Title: ZEAMMB73_Zm00001d044266 (ATP-dependent zinc metalloprotease FTSH 4 mitochondrial), Zea mays

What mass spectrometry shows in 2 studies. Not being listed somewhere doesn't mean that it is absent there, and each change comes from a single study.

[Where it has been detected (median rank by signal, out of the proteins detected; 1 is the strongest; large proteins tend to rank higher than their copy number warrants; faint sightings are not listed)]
leaf; rank 810 of 1700 (1 study)
root; rank 3500 of 5200 (1 study)

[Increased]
roots of greenhouse-grown maize plants inoculated with Andropogon virginicus soil rhizobiota | live vs autoclaved Andropogon inoculum, both under ambient moisture | 1.7-fold (n=3)